PIP2 38:5

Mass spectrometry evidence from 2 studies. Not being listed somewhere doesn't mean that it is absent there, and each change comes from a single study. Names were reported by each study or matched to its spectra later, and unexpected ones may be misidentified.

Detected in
A549-ACE2 cells (Homo sapiens) — 1 study
cerebral cortex (Mus musculus) — 1 study
embryonic brain hemisphere (Mus musculus) — 1 study

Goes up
embryonic brain cortex of C57BL/6N mice | E13.5 vs E12.5, Mboat7 heterozygous | 2.4x (n=3)

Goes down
embryonic brain cortex of C57BL/6N mice | Mboat7 knockout vs heterozygous, at E11.5 | 2.2x (n=3)
embryonic brain cortex of C57BL/6N mice | Mboat7 knockout vs heterozygous, at E12.5 | 2.8x (n=3)
embryonic brain cortex of C57BL/6N mice | neural-specific (Sox1-Cre) Mboat7 knockout vs Sox1-Cre heterozygous, at E12.5 | 2.1x (n=4)
embryonic brain cortex of C57BL/6N mice | Mboat7 knockout vs heterozygous, at E13.5 | 2.5x (n=6)
embryonic brain cortex of C57BL/6N mice | neural-specific (Sox1-Cre) Mboat7 knockout vs Sox1-Cre heterozygous, at E13.5 | 2.3x (n=3)